luminal binding protein 1 (BiP), putative (Tb927.11.7510) in Trypanosoma brucei

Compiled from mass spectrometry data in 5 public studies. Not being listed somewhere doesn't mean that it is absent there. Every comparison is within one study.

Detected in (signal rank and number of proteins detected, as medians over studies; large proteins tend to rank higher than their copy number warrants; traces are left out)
- bloodstream form — no. 10 of 3900 (1 study)
- cultured cells — no. 31 of 3600 (3 studies, 30 to 180)

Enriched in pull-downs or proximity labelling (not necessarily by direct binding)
- TbVPS23 pull-down vs untagged control pull-down — anti-GFP pull-downs from cryomilled Trypanosoma brucei cells — 2.2-fold (n=2)